# Ser-Val

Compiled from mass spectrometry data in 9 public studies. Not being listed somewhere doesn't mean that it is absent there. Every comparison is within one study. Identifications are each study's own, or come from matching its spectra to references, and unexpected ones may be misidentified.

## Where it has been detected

A549 cells (Homo sapiens): 2 studies
cultured cells (Eggerthella lenta): 1 study
cultured cells (Fusobacterium nucleatum): 1 study
jejunum lumen (Homo sapiens): 1 study
feces (Homo sapiens): 1 study
intestinal lumen (Homo sapiens): 1 study
stool (Homo sapiens): 1 study
A549 cells (Homo sapiens with Rickettsia parkeri): 1 study
hippocampus (Mus musculus): 1 study
hypothalamus (Mus musculus): 1 study
medulla (Mus musculus): 1 study
midbrain (Mus musculus): 1 study
olfactory bulb (Mus musculus): 1 study
pons (Mus musculus): 1 study
thalamus (Mus musculus): 1 study
basal ganglia (Mus musculus): 1 study
cecal contents (Mus musculus): 1 study
cecal contents (Mus musculus with Eggerthella lenta): 1 study
large intestine contents (Mus musculus): 1 study
large intestine contents (Mus musculus with Eggerthella lenta): 1 study
small intestine contents (Mus musculus): 1 study
small intestine contents (Mus musculus with Eggerthella lenta): 1 study
feces (microbial community with Homo sapiens): 1 study

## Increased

human A549 lung cancer cells with doxycycline-inducible NRF2 shRNA and luciferase control | A-485 vs DMSO, both with doxycycline | 2.2× (n=4)
feces of infants and young children | age 2 months vs birth | 2× (n=40)
feces of infants and young children | age 6 months vs birth | 2.1× (n=40)

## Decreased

human A549 lung cancer cells with doxycycline-inducible NRF2 shRNA and shRNA-resistant full-length NRF2 | doxycycline (endogenous NRF2 knockdown, full-length NRF2 rescue) vs no doxycycline | 3.3× (n=4)
anaerobic liquid cultures of Eggerthella lenta (cells and medium) | 48 h vs 6 h of growth in BHI-R medium | 1.7× (n=3)
anaerobic liquid cultures of Eggerthella lenta (cells and medium) | 48 h vs 6 h of growth in CHG-R medium | 2.3× (n=3)
anaerobic liquid cultures of Eggerthella lenta (cells and medium) | 48 h vs 6 h of growth in Mega-R medium | 2× (n=3)

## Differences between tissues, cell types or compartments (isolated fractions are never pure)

brain regions of 92-week-old wild-type C57BL/6N mice | olfactory bulb vs cerebral cortex | 1.7× lower (n=15)